**Conserved protein (Rv3705c), Mycobacterium tuberculosis [I6XI06]**

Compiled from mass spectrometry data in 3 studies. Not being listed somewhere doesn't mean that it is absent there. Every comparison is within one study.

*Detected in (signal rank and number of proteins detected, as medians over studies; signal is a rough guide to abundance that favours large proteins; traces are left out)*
  cultured cells | #1000 of 2300 (2 studies, 750 to 1300)

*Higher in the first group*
  acid stress pH 4.5 vs pH 6.5, in culture filtrate of Mycobacterium tuberculosis clinical isolate S169 cultures: 2.8× (n=3)

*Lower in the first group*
  corramycin (0.125x MIC, 5 d) vs DMSO, in Mycobacterium tuberculosis H37Ra cells grown in 7H9 medium with OADC: 1.8× (n=4)